## LRP1 – LDL receptor related protein 1 in Chlorocebus sabaeus [A0A0D9QY32]

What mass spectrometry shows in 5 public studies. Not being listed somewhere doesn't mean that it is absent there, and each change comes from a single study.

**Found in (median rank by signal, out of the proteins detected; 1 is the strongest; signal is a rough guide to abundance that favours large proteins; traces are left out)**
• Vero E6 cells [rank 930 of 5100 (2 studies, 140 to 1700)]
• COS-7 cells [rank 1200 of 7900 (1 study)]
• Vero E6 cells (Chlorocebus sabaeus with Severe acute respiratory syndrome coronavirus 2) [rank 1100 of 4300 (4 studies, 220 to 2100)]